Title: MT-ND5 – NADH-ubiquinone oxidoreductase chain 5, Bos taurus [P03920]

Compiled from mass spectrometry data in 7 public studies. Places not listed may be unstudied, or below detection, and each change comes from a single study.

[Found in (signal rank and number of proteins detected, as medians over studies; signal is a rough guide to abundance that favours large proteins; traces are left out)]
• myoblasts [no. 770 of 4800 (1 study)]
• kidney [no. 820 of 5200 (1 study)]
• granulosa cells [no. 910 of 4100 (1 study)]
• cerebral cortex [no. 660 of 1200 (1 study)]
• sperm [no. 1300 of 2500 (1 study)]
• arcuate nucleus [no. 2100 of 4300 (1 study)]

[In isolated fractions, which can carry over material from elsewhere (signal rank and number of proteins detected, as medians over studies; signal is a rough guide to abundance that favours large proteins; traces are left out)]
• heart, mitochondria [no. 160 of 3500 (1 study)]